Mus musculus Proteasome subunit beta type-9 (Psmb9)

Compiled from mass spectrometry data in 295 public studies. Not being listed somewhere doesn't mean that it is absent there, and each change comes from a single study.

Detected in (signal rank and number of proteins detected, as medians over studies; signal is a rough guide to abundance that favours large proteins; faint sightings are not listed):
* marginal zone B cells [no. 260 of 4900 (1 study)]
* splenic marginal zone B cells [no. 270 of 4900 (1 study)]
* splenic red pulp macrophages [no. 500 of 6400 (1 study)]
* spinal cord macrophages [no. 660 of 8400 (1 study)]
* CD4+ T cells [no. 570 of 6100 (9 studies, middle half 390 to 990)]
* CD8+ T cells [no. 890 of 6500 (14 studies, middle half 650 to 2200)]
* MutuDC cells [no. 890 of 6400 (1 study)]
* microglia [no. 890 of 6000 (9 studies, middle half 640 to 1100)]
* naive CD8+ T cells [no. 800 of 4700 (2 studies, 560 to 1000)]
* kidney glomerulus [no. 1100 of 8800 (1 study)]
* activated T cells [no. 570 of 2300 (1 study)]
* peritoneal macrophages [no. 990 of 6800 (1 study)]
* T cells [no. 870 of 5100 (4 studies, 740 to 2200)]
* hematopoietic progenitor cells [no. 1000 of 6600 (1 study)]
* thymus [no. 1100 of 7800 (3 studies, 570 to 1300)]
* activated splenocytes [no. 880 of 5000 (1 study)]
* naive CD4+ T cells [no. 810 of 3800 (2 studies, 740 to 880)]
* B cells [no. 1000 of 6000 (3 studies, 700 to 4100)]
* spleen [no. 1100 of 6100 (13 studies, middle half 910 to 2000)]
* natural killer cells [no. 930 of 4600 (2 studies, 580 to 1300)]
* γδT17 cells [no. 1100 of 6100 (1 study)]
* cortical thymic epithelial cells [no. 760 of 2900 (1 study)]
* preosteoclasts [no. 1100 of 5600 (1 study)]
* alveolar macrophages [no. 920 of 4000 (1 study)]
* small intestine [no. 1100 of 6000 (2 studies, 890 to 1400)]
* ileum [no. 890 of 3600 (2 studies, 780 to 1000)]
* cultured microglia [no. 1200 of 7000 (1 study)]
* adipose tissue [no. 1200 of 6500 (1 study)]
* bone marrow [no. 1000 of 4400 (4 studies, 540 to 3300)]
* spleen T cells [no. 900 of 3300 (1 study)]
* lymph node T cells [no. 1300 of 7000 (1 study)]
* lineage-negative bone marrow cells [no. 1000 of 4000 (1 study)]
* back skin dermis [no. 710 of 1900 (1 study)]
* induced regulatory T cells [no. 1000 of 3800 (1 study)]
* peritoneal exudate cells [no. 1200 of 4700 (1 study)]
* cecal submucosal edema [no. 780 of 2100 (1 study)]
* ascites [no. 650 of 1500 (2 studies, 430 to 880)]
* cytotoxic T cells [no. 1400 of 6600 (5 studies, 1100 to 1500)]
* AML cells [no. 1400 of 5600 (1 study)]
* bone marrow monocytes [no. 1200 of 4100 (1 study)]
* subcutaneous white adipose tissue [no. 1400 of 6100 (3 studies, 1100 to 1800)]
* J774A.1 cells [no. 1400 of 5900 (1 study)]
* splenic CD4+ T cells [no. 770 of 1700 (1 study)]
* lung tumor [no. 1400 of 5500 (1 study)]
* hematopoietic stem cells [no. 1300 of 5100 (2 studies, 720 to 1900)]
* Hoxb8-FL cells [no. 960 of 2600 (1 study)]
* lung endothelial cells [no. 570 of 900 (1 study)]
* spleen B cells [no. 1500 of 5900 (2 studies, 1100 to 1800)]
* lung neutrophils [no. 1200 of 4000 (2 studies, 810 to 1600)]
* blood plasma [no. 570 of 850 (4 studies, 280 to 720)]
* bone marrow-derived macrophages [no. 1500 of 5600 (8 studies, middle half 1200 to 1700)]
* activated B cells [no. 1700 of 7800 (2 studies, 1200 to 2300)]
* skeletal muscle endothelial cells [no. 560 of 810 (1 study)]
* Hoxb8 progenitor cells [no. 1400 of 4800 (1 study)]
* monocytic MDSCs [no. 860 of 1900 (1 study)]
* jejunum [no. 1500 of 5400 (3 studies, 580 to 1600)]
* saliva [no. 1100 of 2700 (1 study)]
* subcutaneous adipose tissue [no. 1600 of 6200 (2 studies, 960 to 2300)]
* leukemia stem cells [no. 1700 of 6100 (2 studies, 1600 to 1700)]
* LSK hematopoietic stem and progenitor cells [no. 840 of 1500 (1 study)]
* peritoneal mast cells [no. 1500 of 4700 (1 study)]
* ear dermis [no. 980 of 2000 (1 study)]
* Ba/F3 cells [no. 1600 of 4900 (3 studies, 1400 to 2200)]
* aorta [no. 1400 of 4200 (2 studies, 620 to 2300)]
* lung [no. 1800 of 6000 (16 studies, middle half 1600 to 2000)]
* bone marrow-derived dendritic cells [no. 1200 of 2900 (2 studies, 1100 to 1400)]
* bone marrow-derived dendritic cells (Mus musculus with Murine coronavirus) [no. 1200 of 2600 (1 study)]
* bone marrow pro/pre-B cells [no. 1500 of 4200 (1 study)]
* T-cell blasts [no. 1500 of 4100 (1 study)]
* gonadal adipose tissue [no. 1900 of 6400 (1 study)]
* colon [no. 1400 of 3400 (11 studies, middle half 1200 to 1700)]
* nucleus pulposus [no. 1600 of 4300 (1 study)]
* synovial fluid [no. 1100 of 2000 (1 study)]
* epididymal white adipose tissue [no. 1900 of 6200 (3 studies, 1400 to 3000)]
* colonic mucus [no. 970 of 1500 (1 study)]
* RAW264.7 cells [no. 1800 of 5100 (4 studies, 1300 to 2800)]
* GT1-7 cells [no. 1500 of 3700 (1 study)]
* blood myeloid cells [no. 2000 of 6000 (1 study)]
* intestine [no. 2000 of 6000 (4 studies, 490 to 3300)]
* distal colon [no. 2000 of 6000 (1 study)]
* forearm bone [no. 2200 of 6400 (1 study)]
* proximal colon [no. 2100 of 5900 (1 study)]
* cerebrospinal fluid [no. 1500 of 2800 (1 study)]
* small intestine epithelium [no. 1800 of 4200 (2 studies, 1700 to 1900)]
* visceral adipose tissue [no. 2300 of 6300 (2 studies, 2200 to 2400)]
* fetal liver HSPCs [no. 1700 of 3300 (1 study)]
* Hoxb8-derived neutrophils [no. 1800 of 3900 (1 study)]
* liver sinusoidal endothelial cells [no. 2400 of 6500 (1 study)]
* calvaria [no. 2000 of 4600 (1 study)]
* bone marrow neutrophils [no. 1800 of 3800 (2 studies, 1700 to 2000)]
* liver [no. 2200 of 5200 (63 studies, middle half 1700 to 2800)]
* sciatic nerve [no. 2600 of 6700 (2 studies, 2100 to 3000)]
* Th2 cells [no. 2700 of 7100 (1 study)]
* activated CD4+ T cells [no. 2200 of 4600 (2 studies)]
* dorsal root ganglion [no. 3000 of 8800 (2 studies, 2700 to 3300)]
* cortex [no. 2600 of 6700 (1 study)]
* preMegE bone marrow progenitors [no. 2100 of 4200 (1 study)]
* pelvis [no. 2600 of 6100 (1 study)]
* gonadal white adipocytes [no. 2900 of 7600 (1 study)]
* cecum [no. 2200 of 4200 (1 study)]
* liver endothelial cells [no. 2200 of 4100 (1 study)]
* intestinal epithelial cells [no. 2900 of 7300 (1 study)]
* large intestine [no. 3000 of 7300 (1 study)]
* MH22a cells [no. 2800 of 6300 (1 study)]
* sublingual gland [no. 2200 of 3900 (1 study)]
* femur [no. 2800 of 6200 (1 study)]
* brown adipose tissue [no. 2700 of 6000 (5 studies, 1700 to 4000)]
* colon (Mus musculus with Citrobacter rodentium) [no. 2400 of 4700 (1 study)]
* osteoclasts [no. 2100 of 3400 (1 study)]
* preCFU-E bone marrow progenitors [no. 2400 of 4400 (1 study)]
* pre-B cells [no. 2100 of 3100 (1 study)]
* pancreatic islets [no. 3100 of 7200 (4 studies, 960 to 3600)]
* cardiomyocytes [no. 2800 of 5500 (1 study)]
* ovary [no. 2900 of 5900 (1 study)]
* glomerular endothelial cells [no. 2400 of 4000 (1 study)]
* BV-2 cells [no. 3300 of 7100 (2 studies, 2900 to 3600)]
* blood basophils [no. 2400 of 3700 (1 study)]
* stomach [no. 3500 of 7400 (2 studies, 2800 to 4300)]
* thoracic aorta [no. 3700 of 7900 (1 study)]
* skin [no. 3100 of 5500 (2 studies, 650 to 5600)]
* submandibular gland [no. 2600 of 3900 (1 study)]
* Th17 cells [no. 3400 of 6000 (1 study)]
* hepatocytes [no. 3500 of 6600 (3 studies, 2100 to 5100)]
* immortalized bone marrow-derived macrophages [no. 3200 of 5400 (2 studies, 2400 to 4000)]
* mammary xenograft tumor (Homo sapiens with Mus musculus) [no. 4100 of 8100 (1 study)]
* kidney [no. 3400 of 5800 (9 studies, middle half 3100 to 4400)]
* heart [no. 3200 of 4800 (7 studies, 2500 to 4000)]
* glomeruli [no. 4600 of 9700 (1 study)]
* colon epithelial cells [no. 4000 of 7300 (2 studies, 3300 to 4700)]
* BMA3.1A7 cells [no. 3500 of 5500 (1 study)]
* immortalized macrophages [no. 3400 of 4900 (1 study)]
* pancreas [no. 4200 of 7400 (2 studies, 4200 to 4300)]
* diaphragm [no. 3900 of 6100 (1 study)]
* skin fibroblasts [no. 3700 of 5400 (1 study)]
* cerebral cortex [no. 4200 of 6800 (1 study)]
* blood progenitor cells [no. 4800 of 8300 (1 study)]
* testis [no. 5100 of 8900 (2 studies, 3100 to 7000)]
* forebrain [no. 4700 of 7600 (1 study)]
* neuroblastoma tumor [no. 5000 of 8200 (2 studies, 3500 to 6500)]
* N9 microglia [no. 4400 of 6300 (1 study)]
* brain endothelial cells [no. 4800 of 7200 (1 study)]
* bone marrow inflammatory monocytes [no. 4600 of 6700 (1 study)]
* embryonic fibroblasts [no. 5400 of 8500 (2 studies, 4600 to 6100)]
* IMG microglial cells [no. 5600 of 8300 (1 study)]

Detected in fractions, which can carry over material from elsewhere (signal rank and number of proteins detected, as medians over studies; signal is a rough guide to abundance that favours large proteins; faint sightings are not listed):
* bone marrow, cytoplasm [no. 500 of 7300 (1 study)]
* cytotoxic T cells, culture medium [no. 280 of 1000 (1 study)]
* brain microvessels, microvascular fragments [no. 940 of 9100 (1 study)]
* bone marrow neutrophils, neutrophil extracellular traps [no. 760 of 4600 (1 study)]
* gonadal white adipocytes, culture medium [no. 1300 of 6900 (1 study)]
* bone marrow neutrophils, neutrophil extracellular traps (Mus musculus with SFTS virus) [no. 1100 of 4200 (1 study)]
* bone marrow, membranes [no. 2400 of 8500 (1 study)]

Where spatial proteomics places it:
* cytoplasm [liver]

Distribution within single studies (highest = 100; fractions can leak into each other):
* liver 100, brain 34, kidney 28
* spleen 100, thymus 53, lung 10
* microglia 100, cultured microglia 54, BV-2 cells 10
* liver 100, kidney 30, brain 15
* subcutaneous white adipose tissue 100, small intestine 78, lung 74, gonadal adipose tissue 70, down to brain 7
* dorsal root ganglion 100, sciatic nerve 83, paw skin 56
* fractions of 4T1 cells: 2800 g pellet 100, small extracellular vesicles 96, large extracellular vesicles 69, motile vesicles 21, down to blebbisomes 9

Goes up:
* quizartinib (24 h) vs untreated — mouse Ba/F3 cells expressing FLT3-ITD with the insertion in the juxtamembrane domain — 1.5-fold (n=4)
* 12 days after Trypanosoma brucei brucei infection vs before infection, in control Black mice — blood plasma of C57BL/6 (Black) mice — 2.3-fold (n=3)
* 12 days after Trypanosoma brucei brucei infection vs before infection, in haptoglobin-knockout mice — blood plasma of haptoglobin-knockout mice — 6.5-fold (n=3)
* M1 polarisation vs M0, wild-type macrophages — conditioned medium (secretome) of cultured wild-type mouse bone marrow-derived macrophages — 2.1-fold (n=4)
* Emc3 knockout vs floxed control — brown adipose tissue of mice — 1.5-fold (n=3)
* DSS colitis day 10 vs healthy — decellularized extracellular matrix of colon from mice — 2.6-fold (n=5)
* treated vs untreated — distal colon of mice — 1.9-fold (n=8)
* RDEB vs wild type, 10 weeks old — forepaws of mice — 4-fold (n=3)
* Pam3CSK4 (100 ng/mL, 6 h) vs untreated — immortalized bone-marrow-derived macrophages from mice — 1.9-fold (n=3)
* extracellular Kdo2-lipid A (1 ng/mL, 24 h) vs untreated — immortalized bone-marrow-derived macrophages from mice — 1.7-fold (n=3)
* transfected Kdo2-lipid A (1 ng/mL, 24 h) vs untreated — immortalized bone-marrow-derived macrophages from mice — 2-fold (n=3)
* Pam3CSK4 priming then transfected Kdo2-lipid A vs untreated — immortalized bone-marrow-derived macrophages from mice — 2.7-fold (n=3)
* Pam3CSK4 priming then transfected lipid IVa vs untreated — immortalized bone-marrow-derived macrophages from mice — 2-fold (n=3)
* unilateral ureteral obstruction vs sham operation — kidney of adult mice — quantified only in UUO (n=5)
* liver-specific Uox knockout vs control — kidney of mice with hepatocyte-specific Uox deletion and control mice — 1.9-fold (n=6)
* HPRT1 DsiRNA lipid nanoparticles vs no lipid nanoparticles, wild type — liver of mice — 2-fold (n=3)
* hepatocyte-specific Atg7 knockout vs control — cytoplasmic fraction of livers from 3-month-old C57BL/6 mice — 4.8-fold
* fast food-mimicking diet vs low-fat diet, both at 22 °C for 24 weeks — liver of adult male mice — 1.6-fold (n=6)
* Neisseria OMVs (50 µg/mL, 24 h) vs PBS — mouse macrophages in culture — 1.6-fold (n=3)
* day 21 vs day 7 of osteogenic differentiation — matrix vesicles isolated from extracellular matrix of MC3T3-E1 mouse osteoblast cultures — 1.6-fold (n=3)
* cerulein-induced acute pancreatitis vs sham — pancreas of mice — 2-fold (n=6)
* treated vs untreated — proximal colon of mice — 1.9-fold (n=8)
* Pkp2 conditional knockout vs control — right ventricle of mice — 1.4-fold (n=5)
* 4 weeks vs 1 week of age — spleen of C57BL/6J mice — 3.1-fold (n=10)

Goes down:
* activated vs naive — primary B cells from mouse lymph nodes — 1.6-fold (n=3)
* anti-CD40 + IL-4 (40 h) vs naive — B cells purified from lymph nodes of adult C57BL/6 mice — 2.3-fold (n=3)
* anti-IgM (40 h) vs naive — B cells purified from lymph nodes of adult C57BL/6 mice — 1.6-fold (n=3)
* anti-IgM + anti-CD40 + IL-4 (40 h) vs naive — B cells purified from lymph nodes of adult C57BL/6 mice — 1.9-fold (n=3)
* anti-IgM + IL-4 (40 h) vs naive — B cells purified from lymph nodes of adult C57BL/6 mice — 2.4-fold (n=3)
* Acly shRNA knockdown vs control — mouse C3H10T1/2 cells — 1.7-fold (n=3)
* CD3/CD28 activation for 24 h vs non-stimulated, empty vector — primary CD4+ T cells from mice transduced with an empty vector — 1.6-fold (n=4)
* CD3/CD28 activation for 48 h vs non-stimulated, empty vector — primary CD4+ T cells from mice transduced with an empty vector — 2-fold (n=4)
* NAE1 knockout vs wild type — activated CD8+ T cells from mice — 1.7-fold (n=4)
* CD3/CD28 stimulation for 48 h vs not stimulated, Foxk1 knockout — CD8+ T cells from wild-type mice — 3.2-fold (n=4)
* Suox knockout vs wild type — liver of mice — 1.9-fold (n=5)
* 32 °C vs 37 °C, both in 350 mOsm/l medium — quiescent primary lung fibroblasts from mice, grown to confluence in culture — 1.5-fold (n=2)
* 24 h activation with anti-CD3/CD28 vs resting, young mice — naive CD4+ T cells purified from spleens of mice — 2.5-fold (n=3)
* 24 h 2D culture of primary hepatocytes vs whole liver — primary hepatocytes isolated from liver of adult male C57BL/6NTac mice and 2D-cultured vs liver of adult male C57BL/6NTac mice — 1.7-fold (n=8)
* activated (CD11a-positive) vs control (CD11a-negative) CD4+ T cells, in P2rx7 knockout mice — flow-sorted splenic CD4+ T cells from Plasmodium chabaudi-infected mice at day 6 of infection — 1.6-fold (n=3)
* cold (5 °C) vs thermoneutral (30 °C), 3 weeks — subcutaneous white adipose tissue of male C57BL/6J mice — 1.6-fold (n=5)

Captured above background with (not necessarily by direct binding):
* RACK2 pull-down vs beads without RACK2 — pull-downs with avidin beads from mouse liver lysate — 54-fold (n=2)

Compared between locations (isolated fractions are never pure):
* MoVes vs small EVs — extracellular vesicles from mouse 4T1 breast cancer cells — 4.1-fold lower (n=3)
* MoVes vs large EVs — extracellular vesicles from mouse 4T1 breast cancer cells — 3.8-fold lower (n=3)
* cTECs vs mTECs — Mus musculus — 1.6-fold higher (n=3)
* dorsal spinal cord vs dorsal root ganglia — Mus musculus — quantified only in DRG (n=6)
* liver vs brain — Mus musculus — 2.9-fold higher (n=2)
* liver vs brain — Mus musculus — 6.7-fold higher (n=2)
* pDC vs cDC2 — Mus musculus — 1.9-fold higher (n=4)
* TIS vs parental cell lysate — Mus musculus T-cell blasts — 1.9-fold lower (n=3)
* exosomes vs parental cell lysate — Mus musculus T-cell blasts — 3.3-fold lower (n=3)
* TIS vs parental cell lysate — Mus musculus T-cell blasts — 4.5-fold lower (n=3)